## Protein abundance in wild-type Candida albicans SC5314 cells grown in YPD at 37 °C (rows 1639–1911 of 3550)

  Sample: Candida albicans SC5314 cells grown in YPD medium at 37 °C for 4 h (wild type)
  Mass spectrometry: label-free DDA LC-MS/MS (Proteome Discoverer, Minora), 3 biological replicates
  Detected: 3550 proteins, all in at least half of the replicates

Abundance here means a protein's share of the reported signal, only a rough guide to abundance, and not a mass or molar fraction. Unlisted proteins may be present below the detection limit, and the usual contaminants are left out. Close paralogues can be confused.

1639. IST2 (Ist2p) [A0A1D8PE41]; 30 ppm
1640. TRA1 (Histone acetyltransferase) [A0A1D8PPL1]; 30 ppm
1641. CPD1 (Pyr_redox_2 domain-containing protein) [A0A1D8PI22]; 30 ppm
1642. YAP180 (ENTH domain-containing protein) [A0A1D8PL36]; 30 ppm
1643. CHO1 (CDP-diacylglycerol--serine O-phosphatidyltransferase) [A0A1D8PF32]; 30 ppm
1644. CaO19.6079 (Retrotrans_gag domain-containing protein) [A0A1D8PC75]; 29 ppm
1645. CaO19.7034 (Uncharacterized protein) [A0A1D8PQN6]; 29 ppm
1646. CaO19.2263 (CBS domain-containing protein) [Q59Z37]; 29 ppm
1647. MNN26 (Alpha-1,2-mannosyltransferase MNN26) [Q59R28]; 29 ppm
1648. TOA2 (Transcription initiation factor IIA subunit 2) [Q5AMM1]; 29 ppm
1649. TGL2 (Triglyceride lipase) [Q5AI09]; 29 ppm
1650. CaO19.8548 (E2 ubiquitin-conjugating protein) [Q5A513]; 29 ppm
1651. MTD1 (Methylenetetrahydrofolate dehydrogenase (NAD(+))) [A0A1D8PM44]; 29 ppm
1652. CaO19.2749 (BTB_2 domain-containing protein) [A0A1D8PLK4]; 29 ppm
1653. FMP22 (Altered inheritance of mitochondria protein 18, mitochondrial) [A0A1D8PKW5]; 29 ppm
1654. CAALFM_C104430CA (Sepiapterin reductase family protein) [A0A1D8PDA0]; 29 ppm
1655. DPL1 (Sphinganine-1-phosphate aldolase) [A0A1D8PJQ9]; 29 ppm
1656. PEA2 (Pea2p) [A0A1D8PEX7]; 29 ppm
1657. GCD1 (Translation initiation factor eIF2B subunit gamma) [Q5A6S3]; 29 ppm
1658. CaO19.6658 (Uncharacterized protein) [A0A1D8PNP4]; 29 ppm
1659. SLY1 (Syntaxin-binding protein) [A0A1D8PMN4]; 29 ppm
1660. CaO19.13776 (Wings apart-like protein C-terminal domain-containing protein) [Q5A345]; 29 ppm
1661. CaO19.14036 (Putative endodeoxyribonuclease) [Q5ADU7]; 29 ppm
1662. CaO19.7357 (Phosphopantothenate--cysteine ligase) [A0A1D8PKB0]; 29 ppm
1663. MDL1 (ATP-binding cassette permease) [Q5A951]; 29 ppm
1664. YSA1 (ADP-ribose diphosphatase) [Q5ADP5]; 29 ppm
1665. PRP24 (U6 snRNP complex subunit) [A0A1D8PS18]; 29 ppm
1666. CAALFM_C113690CA (SNAP receptor) [A0A1D8PFS0]; 29 ppm
1667. SCJ1 (Uncharacterized protein) [A0A1D8PPM1]; 29 ppm
1668. CaO19.841 (Protein CASP) [A0A1D8PGY6]; 29 ppm
1669. GIM4 (Tubulin-binding prefolding complex subunit) [A0A1D8PF30]; 29 ppm
1670. CaO19.556 (Uncharacterized protein) [Q59KQ3]; 29 ppm
1671. CaO19.11069 (RNA methylation protein) [Q59Y64]; 28 ppm
1672. CaO19.1500 (Uncharacterized protein) [A0A1D8PGI1]; 28 ppm
1673. MNN23 (Alpha-1,2-mannosyltransferase MNN23) [Q5AP90]; 28 ppm
1674. CLP1 (mRNA cleavage and polyadenylation factor CLP1) [Q59ST8]; 28 ppm
1675. CaO19.12293 (Replication factor A protein 3) [Q5APD5]; 28 ppm
1676. APM1 (Apm1p) [Q5AJY4]; 28 ppm
1677. CaO19.13456 (Complex 1 LYR protein domain-containing protein) [Q5ABD5]; 28 ppm
1678. CaO19.5425 (Ribonuclease Z) [Q5A7P2]; 28 ppm
1679. RTG1 (Rtg1p) [Q5APP3]; 28 ppm
1680. CaO19.10393 (J domain-containing protein) [Q5A1E4]; 28 ppm
1681. SNO1 (Glutaminase) [A0A1D8PCS7]; 28 ppm
1682. ORM1 (Sphingolipid homeostasis protein) [Q5A8J7]; 28 ppm
1683. BUL2 (Uncharacterized protein) [A0A1D8PC83]; 28 ppm
1684. SNF1 (AMP-activated serine/threonine-protein kinase catalytic subunit) [A0A1D8PN61]; 28 ppm
1685. NTC1 (Trehalase) [A0A1D8PRR3]; 28 ppm
1686. PRP19 (Pre-mRNA-processing factor 19) [Q5ADV1]; 28 ppm
1687. CTA2 (Cta2p) [A0A1D8PC38]; 28 ppm
1688. CaO19.5066 (Ribosomal RNA-processing protein 17) [Q5A796]; 28 ppm
1689. CaO19.3091 (Uncharacterized protein) [A0A1D8PMS0]; 28 ppm
1690. UBA4 (Adenylyltransferase and sulfurtransferase UBA4) [Q59WH7]; 28 ppm
1691. PRP122 (Mitochondrial escape protein 2) [A0A1D8PSJ4]; 28 ppm
1692. USA1 (Uncharacterized protein) [A0A1D8PKC7]; 28 ppm
1693. SPS19 (Uncharacterized protein) [A0A1D8PCP4]; 28 ppm
1694. ENG2 (Endo-1,3(4)-beta-glucanase) [A0A1D8PPP4]; 28 ppm
1695. OYE23 (Probable NADPH dehydrogenase) [A0A1D8PPM9]; 27 ppm
1696. CaO19.1246 (Uncharacterized protein) [A0A1D8PMD5]; 27 ppm
1697. NAB3 (Nab3p) [A0A1D8PPX7]; 27 ppm
1698. MRPL27 (Mitochondrial 54S ribosomal protein YmL27) [Q5AHY8]; 27 ppm
1699. CaO19.8039 (HIG1 domain-containing protein) [Q59QA9]; 27 ppm
1700. TPK2 (cAMP-dependent protein kinase catalytic subunit) [A0A1D8PHU1]; 27 ppm
1701. FAL1 (ATP-dependent RNA helicase FAL1) [Q5A9Z6]; 27 ppm
1702. ARC18 (Actin-related protein 2/3 complex subunit 3) [Q59WT0]; 27 ppm
1703. SPT1 (N-acetyltransferase domain-containing protein) [Q59MT3]; 27 ppm
1704. SKI6 (Exosome non-catalytic core subunit) [Q5AMR4]; 27 ppm
1705. AHP2 (Ahp2p) [A0A1D8PR39]; 27 ppm
1706. RSM27 (Mitochondrial 37S ribosomal protein RSM27) [Q5A937]; 27 ppm
1707. SNX4 (Sorting nexin-4) [Q5AD77]; 27 ppm
1708. TAP42 (Uncharacterized protein) [A0A1D8PLD8]; 27 ppm
1709. CaO19.3928 (pH-response transcription factor pacC/RIM101) [A0A1D8PNY3]; 27 ppm
1710. PRP40 (Uncharacterized protein) [Q5A878]; 27 ppm
1711. MRPS17 (Mitochondrial 37S ribosomal protein MRPS17) [Q59SJ6]; 27 ppm
1712. POL98 (Ribonuclease H) [A0A1D8PR73]; 27 ppm
1713. CaO19.4736 (Alkaline phosphatase) [Q5APN0]; 27 ppm
1714. HGH1 (Hgh1p) [Q5AMR0]; 26 ppm
1715. BRO1 (Vacuolar protein-sorting protein BRO1) [Q5AJC1]; 26 ppm
1716. LAP4 (Lap4p) [A0A1D8PNQ9]; 26 ppm
1717. CAT5 (5-demethoxyubiquinone hydroxylase, mitochondrial) [A0A1D8PN46]; 26 ppm
1718. MRP20 (Mitochondrial 54S ribosomal protein YmL41) [A0A1D8PCJ1]; 26 ppm
1719. CaO19.3690 (Bifunctional fructose-2,6-bisphosphate 2-phosphatase/6-phosphofructo-2-kinase) [A0A1D8PCP7]; 26 ppm
1720. FYV4 (Small ribosomal subunit protein mS41) [Q5A8X7]; 26 ppm
1721. HSE1 (Class E vacuolar protein-sorting machinery protein HSE1) [Q5A895]; 26 ppm
1722. RSM25 (Small ribosomal subunit protein mS23) [Q5AQ57]; 26 ppm
1723. EXG2 (Glucan 1,3-beta-glucosidase 2) [Q5AIA1]; 26 ppm
1724. CaO19.5809 (Kynurenine--oxoglutarate transaminase) [A0A1D8PGR0]; 26 ppm
1725. RFC4 (Replication factor C subunit 4) [A0A1D8PU93]; 26 ppm
1726. MRPL23 (Mitochondrial 54S ribosomal protein YmL23) [Q5A8Y6]; 26 ppm
1727. CHT2 (Chitinase 2) [P40953]; 26 ppm
1728. CRG1 (Crg1p) [A0A1D8PSY8]; 26 ppm
1729. CDC123 (Translation initiation factor eIF2 assembly protein) [Q5AFX2]; 26 ppm
1730. TOM7 (Tom7p) [A0A1D8PQY9]; 26 ppm
1731. PUS1 (tRNA pseudouridine synthase 1) [Q59S63]; 26 ppm
1732. CAALFM_C203210WA (ATP synthase subunit K, mitochondrial) [A0A1D8PGV8]; 26 ppm
1733. CaO19.1959 (OTU domain-containing protein) [Q5A1N7]; 26 ppm
1734. NOP12 (Nucleolar protein 12) [Q5AHI7]; 26 ppm
1735. DOG1 (2-deoxyglucose-6-phosphatase) [A0A1D8PPR2]; 26 ppm
1736. CaO19.3115 (Uncharacterized protein) [A0A1D8PMQ7]; 26 ppm
1737. PSP2 (RRM domain-containing protein) [A0A1D8PJE6]; 26 ppm
1738. CAALFM_C604650WA (Vacuolar membrane protease) [Q59RF7]; 26 ppm
1739. RRP43 (Ribosomal RNA-processing protein 43) [A0A1D8PDW1]; 26 ppm
1740. LAB5 (Lipoyl synthase, mitochondrial) [P0CH67]; 26 ppm
1741. PBS2 (Mitogen-activated protein kinase kinase) [A0A1D8PKE2]; 26 ppm
1742. RPD32 (Histone deacetylase) [A0A1D8PSA6]; 25 ppm
1743. BUD6 (Bud6p) [A0A1D8PE85]; 25 ppm
1744. NUP120 (Uncharacterized protein) [A0A1D8PLF7]; 25 ppm
1745. CaO19.8920 (Aldo-keto reductase superfamily protein) [A0A1D8PRB0]; 25 ppm
1746. CaO19.7059 (mRNA-processing endoribonuclease) [A0A1D8PQL9]; 25 ppm
1747. NAT2 (Nat2p) [A0A1D8PG06]; 25 ppm
1748. YAE1 (Protein YAE1) [Q9P840]; 25 ppm
1749. CaO19.14161 (Putative amidotransferase) [Q59T45]; 25 ppm
1750. CaO19.6747 (Acid phosphatase) [A0A1D8PKR9]; 25 ppm
1751. RSA3 (Ribosome assembly protein 3) [Q59VF9]; 25 ppm
1752. NUP133 (Uncharacterized protein) [A0A1D8PHC5]; 25 ppm
1753. CaO19.6686 (Ribosome biosynthesis protein) [A0A1D8PRE8]; 25 ppm
1754. UTP5 (Utp5p) [A0A1D8PU59]; 25 ppm
1755. CaO19.8939 (TUG-UBL1 domain-containing protein) [Q59YG7]; 25 ppm
1756. MKC1 (Mitogen-activated protein kinase MKC1) [Q5AAG6]; 25 ppm
1757. SDS24 (Protein SDS23) [Q5A744]; 25 ppm
1758. RRP3 (ATP-dependent rRNA helicase RRP3) [Q5ACU6]; 25 ppm
1759. CaO19.6730 (WKF domain-containing protein) [Q5ADW1]; 25 ppm
1760. PAM16 (Mitochondrial import inner membrane translocase subunit TIM16) [Q59ZW9]; 25 ppm
1761. CEG1 (mRNA-capping enzyme subunit alpha) [A0A1D8PME6]; 25 ppm
1762. CGR1 (Cell growth-regulated gene 1 protein) [P56553]; 25 ppm
1763. ARG3 (Ornithine carbamoyltransferase) [Q5ABU0]; 25 ppm
1764. CaO19.5730 (Ferulic acid decarboxylase 1) [A0A1D8PQ75]; 25 ppm
1765. CAALFM_C301780CA (CHCH domain-containing protein) [A0A1D8PJ94]; 25 ppm
1766. CaO19.4907 (Protein YTP1-like C-terminal domain-containing protein) [A0A1D8PEV1]; 24 ppm
1767. ULA1 (NEDD8-activating enzyme E1 regulatory subunit) [A0A1D8PN68]; 24 ppm
1768. SIL1 (Nucleotide exchange factor SIL1) [Q5A360]; 24 ppm
1769. MYO5 (Myosin-5) [Q59MQ0]; 24 ppm
1770. TFG1 (Transcription initiation factor IIF subunit alpha) [Q5AMR1]; 24 ppm
1771. RPB4 (DNA-directed RNA polymerase II subunit) [A0A1D8PH80]; 24 ppm
1772. CaO19.13618 (DAO domain-containing protein) [A0A1D8PDW7]; 24 ppm
1773. TMP1 (Thymidylate synthase) [P12461]; 24 ppm
1774. MHF1 (Inner kinetochore subunit MHF1) [Q5AL63]; 24 ppm
1775. HOG1 (Mitogen-activated protein kinase HOG1) [Q92207]; 24 ppm
1776. CaO19.1514 (Vacuolar protein sorting-associated protein 74) [A0A1D8PGG5]; 24 ppm
1777. SPT4 (Transcription elongation factor SPT4) [Q5AK73]; 24 ppm
1778. SCT1 (Bifunctional glycerol-3-phosphate/glycerone-phosphate O-acyltransferase) [A0A1D8PJ38]; 24 ppm
1779. CAALFM_CR01300WA (Uncharacterized protein) [A0A1D8PRX9]; 24 ppm
1780. CaO19.1713 (Arf family guanine nucleotide exchange factor) [A0A1D8PJ74]; 24 ppm
1781. CaO19.7612 (Cytochrome c lysine N-methyltransferase) [A0A1D8PU71]; 24 ppm
1782. DID4 (ESCRT-III subunit protein) [Q5A501]; 24 ppm
1783. SDH7 (Succinate dehydrogenase assembly factor 3, mitochondrial) [Q59L89]; 24 ppm
1784. ERG26 (Sterol-4-alpha-carboxylate 3-dehydrogenase ERG26, decarboxylating) [Q5A1B0]; 24 ppm
1785. DBP4 (ATP-dependent RNA helicase DBP4) [Q5AF95]; 24 ppm
1786. SAM51 (Sam51p) [A0A1D8PN01]; 24 ppm
1787. TRM3 (tRNA (Guanosine(18)-2'-O)-methyltransferase) [A0A1D8PLX4]; 24 ppm
1788. CaO19.7664 (zf-LYAR domain-containing protein) [A0A1D8PUC3]; 23 ppm
1789. CaO19.2708 (Guanine nucleotide exchange factor) [Q5AF99]; 23 ppm
1790. CaJ7_0024 (FXNA-related family protease 1) [A0A1D8PQI1]; 23 ppm
1791. PAPA (Poly(A) polymerase PAPa) [Q9UW26]; 23 ppm
1792. ADR1 (Transcriptional regulator ADR1) [Q5AF56]; 23 ppm
1793. UFD4 (Putative ubiquitin-protein ligase) [Q5A892]; 23 ppm
1794. CaO19.7589 (ER membrane protein complex subunit 10) [A0A1D8PU54]; 23 ppm
1795. CaO19.4163 (Cargo-transport protein YPP1) [A0A1D8PL54]; 23 ppm
1796. ALG13 (UDP-N-acetylglucosamine transferase subunit ALG13) [Q5ABE5]; 23 ppm
1797. CaO19.5040 (FG-nucleoporin) [A0A1D8PLY0]; 23 ppm
1798. CaO19.2920 (Translation machinery-associated protein 20) [Q5A199]; 23 ppm
1799. SIT4 (Serine/threonine-protein phosphatase SIT4) [Q59KY8]; 23 ppm
1800. EDC1 (Enhancer of mRNA-decapping protein 1) [Q5ALP1]; 23 ppm
1801. CRH11 (Crh-like protein CRH11) [Q5AFA2]; 23 ppm
1802. CaO19.426 (Uncharacterized protein) [A0A1D8PDK0]; 23 ppm
1803. CDC24 (Rho family guanine nucleotide exchange factor) [A0A1D8PNB5]; 23 ppm
1804. CSA6 (Spindle pole body protein CSA6) [A0A1D8PGB8]; 23 ppm
1805. CaJ7_0039 (Ubiquinone biosynthesis protein) [A0A1D8PQJ9]; 23 ppm
1806. CEM1 (3-oxoacyl-[acyl-carrier-protein] synthase) [Q5ANC6]; 23 ppm
1807. MRPL36 (Mitochondrial 54S ribosomal protein YmL36) [Q59YH5]; 23 ppm
1808. CaO19.9193 (NADH dehydrogenase [ubiquinone] 1 alpha subcomplex subunit) [Q5AJG7]; 23 ppm
1809. PEX5 (Peroxisomal targeting signal receptor) [O74711]; 23 ppm
1810. ECM29 (Ecm29p) [A0A1D8PKU7]; 23 ppm
1811. PHO133 (4-nitrophenylphosphatase) [Q59SK0]; 23 ppm
1812. CaO19.3775 (MAP kinase kinase kinase) [A0A1D8PM87]; 23 ppm
1813. MET7 (Folylpolyglutamate synthase) [A0A1D8PH56]; 23 ppm
1814. CaO19.2582 (Ribosome quality control complex subunit 2) [A0A1D8PS32]; 23 ppm
1815. CaO19.5366 (tRNA methylation protein) [A0A1D8PIS7]; 22 ppm
1816. LCB1 (Serine C-palmitoyltransferase) [Q5A325]; 22 ppm
1817. CaO19.1049 (Nudix hydrolase domain-containing protein) [Q59VP4]; 22 ppm
1818. ALT1 (Alanine transaminase) [A0A1D8PJP4]; 22 ppm
1819. CaJ7_0307 (AD domain-containing protein) [Q59LZ7]; 22 ppm
1820. CaO19.2670 (Hydroxyacyl-thioester dehydratase) [A0A1D8PLR8]; 22 ppm
1821. LCB4 (Sphinganine kinase) [Q5A3L3]; 22 ppm
1822. USP1 [Q5A0W0]; 22 ppm
1823. CaO19.1872 (Uncharacterized protein) [A0A1D8PHY0]; 22 ppm
1824. RCL1 (rRNA-processing endoribonuclease) [A0A1D8PHX2]; 22 ppm
1825. TBP1 (TATA-box-binding protein) [O43133]; 22 ppm
1826. ZTA1 (NADPH:quinone reductase) [Q59Z38]; 22 ppm
1827. CaO19.8088 (Ubiquitin-specific protease) [A0A1D8PT66]; 22 ppm
1828. FMP35 (Uncharacterized protein) [Q5A5V4]; 22 ppm
1829. CaO19.839 (Diphthamide synthase) [A0A1D8PGY1]; 22 ppm
1830. MRPS12 (Putative mitochondrial 37S ribosomal protein MRPS12) [Q5AA46]; 22 ppm
1831. GAL1 (Galactokinase) [Q59VY8]; 22 ppm
1832. SSN2 (Mediator of RNA polymerase II transcription subunit 13) [Q5ALX5]; 22 ppm
1833. CaO19.6718 (Translin) [A0A1D8PKZ5]; 22 ppm
1834. SFB3 (Uncharacterized protein) [A0A1D8PGX7]; 22 ppm
1835. ELP3 (Elongator complex protein 3) [A0A1D8PKD5]; 22 ppm
1836. DBP9 (ATP-dependent RNA helicase DBP9) [Q5A4P9]; 22 ppm
1837. MET8 (Precorrin-2 dehydrogenase) [Q5ADR1]; 22 ppm
1838. SVL3 (ApbA_C domain-containing protein) [A0A1D8PF76]; 22 ppm
1839. MET12 (Methylenetetrahydrofolate reductase) [Q5A5S8]; 22 ppm
1840. CDC45 (DNA replication initiation factor) [A0A1D8PTJ5]; 22 ppm
1841. CKB2 (Casein kinase II subunit beta) [A0A1D8PNI6]; 22 ppm
1842. FMC1 (Uncharacterized protein) [Q5APE0]; 22 ppm
1843. PFD1 (Prefolding complex chaperone subunit) [Q59VX1]; 22 ppm
1844. CaO19.3582 (Protein-lysine N-methyltransferase EFM4) [A0A1D8PHH0]; 22 ppm
1845. YJU3 (Acylglycerol lipase) [A0A1D8PEQ8]; 22 ppm
1846. ATG21 (Autophagy-related protein 21) [Q5AI22]; 22 ppm
1847. TRM5 (tRNA (guanine(37)-N(1))-methyltransferase) [Q59TN1]; 22 ppm
1848. NDT80 (Transcription factor NDT80) [Q5ACU9]; 22 ppm
1849. CaO19.12673 (Hsp90 cochaperone) [Q59MG2]; 21 ppm
1850. PLP2 (Phosducin domain-containing protein) [A0A1D8PIN9]; 21 ppm
1851. IFM1 (Translation initiation factor 2) [Q5A5B3]; 21 ppm
1852. RBT1 (Cell wall protein RBT1) [Q59TP1]; 21 ppm
1853. SMD1 (Small nuclear ribonucleoprotein Sm D1) [A0A1D8PUC1]; 21 ppm
1854. KTI12 (Kti12p) [A0A1D8PSF5]; 21 ppm
1855. HEM14 (Protoporphyrinogen oxidase) [A0A1D8PEF0]; 21 ppm
1856. RPB7 (DNA-directed RNA polymerase II subunit) [Q5A8Y7]; 21 ppm
1857. DFI1 (Cell-surface associated glycoprotein DFI1) [Q5AFI4]; 21 ppm
1858. TSC13 (Trans-2-enoyl-CoA reductase (NADPH)) [A0A1D8PCD8]; 21 ppm
1859. CaO19.9818 (Proteasome assembly chaperone 2) [A0A1D8PHU2]; 21 ppm
1860. APL6 (Adaptin_N domain-containing protein) [A0A1D8PLU9]; 21 ppm
1861. SED5 (t-SNARE syntaxin) [Q5ABD1]; 21 ppm
1862. NPY1 (NAD(+) diphosphatase) [A0A1D8PPW7]; 21 ppm
1863. COX8 (Cytochrome c oxidase subunit VIII) [A0A1D8PHJ3]; 21 ppm
1864. MPD1 (Protein disulfide isomerase) [A0A1D8PNX4]; 21 ppm
1865. PHA2 (Prephenate dehydratase) [A0A1D8PJH8]; 21 ppm
1866. CaO19.4664 (N-alpha-acetyltransferase 40) [A0A1D8PLA7]; 21 ppm
1867. RPB11 (DNA-directed RNA polymerase II core subunit) [A0A1D8PCD0]; 21 ppm
1868. CaO19.13186 (2-deoxy-D-gluconate 3-dehydrogenase) [Q5A8I5]; 21 ppm
1869. UBR1 (E3 ubiquitin-protein ligase) [A0A1D8PLP8]; 21 ppm
1870. RRP15 (Rrp15p) [A0A1D8PIJ2]; 21 ppm
1871. CAALFM_C403930CA (RNA-binding signal recognition particle subunit) [A0A1D8PLY2]; 21 ppm
1872. CaO19.4953 (Nicotinamide-nucleotide adenylyltransferase) [Q5AL24]; 21 ppm
1873. MSS51 (Mss51p) [A0A1D8PU44]; 21 ppm
1874. RRP6 (Exosome nuclease subunit) [A0A1D8PDF4]; 21 ppm
1875. COB (Cytochrome b) [P0C8L0]; 20 ppm
1876. NCE103 (Carbonic anhydrase) [Q5AJ71]; 20 ppm
1877. SMP2 (Phosphatidate phosphatase) [Q5ALW4]; 20 ppm
1878. CaO19.9522 (18S rRNA (Guanine1575-N7)-methyltransferase) [Q5A1M9]; 20 ppm
1879. CaO19.5666 (Chromatin-binding transcription coactivator) [Q59UQ4]; 20 ppm
1880. WOR4 (Wor4p) [Q5ADX8]; 20 ppm
1881. CHO2 (Phosphatidylethanolamine N-methyltransferase) [Q59LV5]; 20 ppm
1882. CAALFM_C108080CA (NADH dehydrogenase [ubiquinone] 1 alpha subcomplex subunit 13) [A0A1D8PE69]; 20 ppm
1883. CaO19.7326 (Protein-lysine N-methyltransferase) [A0A1D8PTX3]; 20 ppm
1884. RRP45 (Exosome non-catalytic core subunit) [Q59X53]; 20 ppm
1885. RFX2 (RFX-like DNA-binding protein RFX2) [Q5AMQ6]; 20 ppm
1886. CaO19.1050 (Putative ADP-ribose 1''-phosphate phosphatase) [A0A1D8PD75]; 20 ppm
1887. CaO19.5547 (Complex I-B22) [A0A1D8PPZ0]; 20 ppm
1888. NOP9 (Nucleolar protein 9) [Q59QH0]; 20 ppm
1889. CaO19.5077 (Uncharacterized protein) [Q5A785]; 20 ppm
1890. MNN44 (Uncharacterized protein) [A0A1D8PCT7]; 20 ppm
1891. CaO19.1902 (Ribosome biosynthesis protein) [A0A1D8PI20]; 20 ppm
1892. MRPL33 (Mitochondrial 54S ribosomal protein YmL33) [A0A1D8PJ23]; 20 ppm
1893. CaO19.6758 (Aldo_ket_red domain-containing protein) [Q5ADT3]; 20 ppm
1894. SAC7 (Sac7p) [A0A1D8PQG5]; 20 ppm
1895. UFD2 (Ubiquitin-ubiquitin ligase) [Q5AND8]; 20 ppm
1896. NTE1 (Lysophospholipase NTE1) [Q5A368]; 20 ppm
1897. ERP5 (Erp5p) [A0A1D8PF48]; 20 ppm
1898. XOG1 (Glucan 1,3-beta-glucosidase) [P29717]; 20 ppm
1899. CHD1 (Chromatin-remodeling ATPase) [A0A1D8PCZ6]; 20 ppm
1900. CCC1 (Ccc1p) [Q59SS1]; 20 ppm
1901. RTS1 (Serine/threonine-protein phosphatase 2A 56 kDa regulatory subunit) [Q59Q44]; 20 ppm
1902. OXA1 (Membrane insertase) [Q5AGX4]; 20 ppm
1903. MTR4 (RNA helicase) [A0A1D8PRD5]; 20 ppm
1904. CWH43 (Cwh43p) [A0A1D8PRY4]; 20 ppm
1905. CFP1 (Flavin adenine dinucleotide transporter) [A0A1D8PTE4]; 20 ppm
1906. VIP1 (Inositol hexakisphosphate and diphosphoinositol-pentakisphosphate kinase) [A0A1D8PMU9]; 20 ppm
1907. BUD4 (Bud site selection protein BUD4) [P53705]; 20 ppm
1908. CaO19.9595 (AMMECR1 domain-containing protein) [Q5AD20]; 19 ppm
1909. CaO19.13758 (DUF775 domain-containing protein) [Q5A363]; 19 ppm
1910. CaO19.2125 (CipC-like antibiotic response protein) [A0A1D8PQE6]; 19 ppm
1911. SEC15 (Exocyst complex component SEC15) [A0A1D8PM29]; 19 ppm